## N-Acetyltyrosine

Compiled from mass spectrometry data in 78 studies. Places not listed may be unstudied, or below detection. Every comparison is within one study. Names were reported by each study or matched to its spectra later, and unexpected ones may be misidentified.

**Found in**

blood serum (Mus musculus)	13 studies
blood plasma (Homo sapiens)	11 studies
urine (Homo sapiens)	8 studies
blood serum (Homo sapiens)	7 studies
feces (Homo sapiens)	7 studies
blood plasma (Mus musculus)	6 studies
cecal contents (Mus musculus)	5 studies
feces (Mus musculus)	4 studies
feces (microbial community with Homo sapiens)	3 studies
urine (Mus musculus with Clostridium sporogenes)	2 studies
colon contents (Mus musculus)	2 studies
right ventricle (Rattus norvegicus)	2 studies
edible part (Allium cepa)	1 study
blood plasma (Canis lupus familiaris)	1 study
edible part (Capsicum annuum)	1 study
head (Drosophila melanogaster)	1 study
edible part (Fragaria x ananassa)	1 study
edible part (Glycine max)	1 study
liver (Homo sapiens)	1 study
blood serum (Homo sapiens with Plasmodium falciparum)	1 study
intestinal lumen (Homo sapiens)	1 study
stool (Homo sapiens)	1 study
HEK293T cells (Homo sapiens)	1 study
IMR-90 cells (Homo sapiens)	1 study
clear cell renal cell carcinoma (Homo sapiens)	1 study
kidney (Homo sapiens)	1 study
MDA-MB-231 cells (Homo sapiens)	1 study
PC-3 cells (Homo sapiens)	1 study
liver (Macaca fascicularis)	1 study
hepatic portal vein serum (Macaca fascicularis)	1 study
edible part (Malus domestica)	1 study
cecal contents (Mus musculus with Clostridioides difficile)	1 study
lung (Mus musculus)	1 study
blood serum (Mus musculus with Bacteroides thetaiotaomicron with Collinsella aerofaciens with Eubacterium rectale with Parabacteroides distasonis with Edwardsiella tarda)	1 study
blood serum (Mus musculus with Bacteroides thetaiotaomicron with Collinsella aerofaciens with Eubacterium rectale with Parabacteroides distasonis with Edwardsiella tarda with Clostridium sporogenes)	1 study
blood serum (Mus musculus with Bacteroides thetaiotaomicron)	1 study
blood serum (Mus musculus with Clostridium sporogenes)	1 study
blood serum (Mus musculus with Citrobacter portucalensis)	1 study
urine (Mus musculus with Bacteroides thetaiotaomicron with Collinsella aerofaciens with Eubacterium rectale with Parabacteroides distasonis with Edwardsiella tarda with Clostridium sporogenes)	1 study
urine (Mus musculus with Anaerostipes sp.)	1 study
urine (Mus musculus with Citrobacter portucalensis)	1 study
blood plasma (Mus musculus with Plasmodium chabaudi)	1 study
cecum (Mus musculus with Escherichia coli)	1 study
cecum (Mus musculus)	1 study
cerebrospinal fluid (Mus musculus)	1 study
cecal contents (Mus musculus with Eggerthella lenta)	1 study
large intestine contents (Mus musculus)	1 study
large intestine contents (Mus musculus with Eggerthella lenta)	1 study
small intestine contents (Mus musculus)	1 study
small intestine contents (Mus musculus with Eggerthella lenta)	1 study
heart (Mus musculus)	1 study
colon mucosa (Mus musculus)	1 study
stomach contents (Mus musculus)	1 study
proximal small intestine contents (Mus musculus)	1 study
mid small intestine contents (Mus musculus)	1 study
distal small intestine contents (Mus musculus)	1 study
feces (Mus musculus with Limosilactobacillus reuteri)	1 study
MPNST cell lines (Mus musculus)	1 study
gastrocnemius muscle (Mus musculus)	1 study
edible part (Musa acuminata)	1 study
edible part (Ocimum basilicum)	1 study
edible part (Olea europaea)	1 study
rumen fluid (Ovis aries)	1 study
edible part (Phaseolus vulgaris)	1 study
fruit (Phoenix dactylifera)	1 study
edible part (Pyrus communis)	1 study
hippocampus (Rattus norvegicus)	1 study
cerebrospinal fluid (Rattus norvegicus)	1 study
blood plasma (Rattus norvegicus)	1 study
edible part (Spinacia oleracea)	1 study
tadpole (Xenopus tropicalis)	1 study
whole tadpole (Xenopus tropicalis)	1 study
edible part (Zea mays)	1 study

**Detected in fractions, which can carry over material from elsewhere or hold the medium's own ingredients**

cultured cells, culture medium (Eggerthella lenta)	1 study

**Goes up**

8% hypoxia for 2 days vs normoxia, in serum of mice: 2.1× (n=8)
metronidazole vs untreated, in serum of C57BL/6J mice bearing orthotopic PDAC tumors: 1.9× (n=5)
conventional microbiota vs germ-free, in cecal contents of adult male Swiss Webster mice: 2.7× (n=3)
nitisinone (4 mg/L, 6 days) vs untreated, in cerebrospinal fluid of Hgd-/- BALB/c mice (murine model of alkaptonuria): 10× (n=7)
exclusive enteral nutrition diet vs omnivore diet, in stool of healthy adult volunteers: 2.1× (n=10)
vegan diet vs omnivore diet, in stool of healthy adult volunteers: 1.8× (n=8)
conventional microbiota vs germ-free, in feces of adult male Swiss Webster mice: 5.3× (n=3)
age 2 months vs birth, in feces of infants and young children: 3.3× (n=40)
age 6 months vs birth, in feces of infants and young children: 3.2× (n=40)
age 24 months vs birth, in feces of infants and young children: 2.7× (n=40)
colorectal adenoma vs healthy controls, in human feces: 1.9× (n=30)
Altered Schaedler Flora colonization vs germ-free, in feces of adult C57BL/6 mice: 2.3× (n=7)
monocrotaline with vehicle vs control, in right ventricular free wall of adult male rats: 2.2× (n=10)
six-member bacterial community vs germ-free, in urine of adult male Swiss Webster mice: 15× (n=3)
conventional microbiota vs germ-free, in urine of adult male Swiss Webster mice: 1.9× (n=3)
Clostridium sporogenes mono-colonization vs germ-free, in urine of adult male Swiss Webster mice: 48× (n=3)

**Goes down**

E. lenta AB12n2 colonization vs germ-free, in serum of gnotobiotic male C57BL/6J mice: 2.1× (n=4)
30 h after C. difficile challenge vs before challenge, in cecal content of cefoperazone-treated adult C57BL/6 mice: 1.8× (n=7)
ulcerative colitis vs non-IBD controls, in human stool samples: 1.6× (n=56)
SC144 vs vehicle, both in monocrotaline rats, in right ventricular free wall of adult male rats: 2.2× (n=10)